Title: ints8 (Integrator complex subunit 8), Xenopus laevis

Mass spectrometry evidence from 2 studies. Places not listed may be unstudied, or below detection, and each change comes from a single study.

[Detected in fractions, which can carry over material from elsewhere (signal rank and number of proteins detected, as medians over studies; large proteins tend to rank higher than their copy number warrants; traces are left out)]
* egg extract, chromatin — rank 300 of 1200 (1 study)

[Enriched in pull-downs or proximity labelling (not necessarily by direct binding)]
* SCAI-N antibody pull-down vs control IgG — antibody pull-downs from Xenopus laevis egg extract — 5.3× (n=4)
* SCAI-C antibody pull-down vs control IgG — antibody pull-downs from Xenopus laevis egg extract — 4.3× (n=4)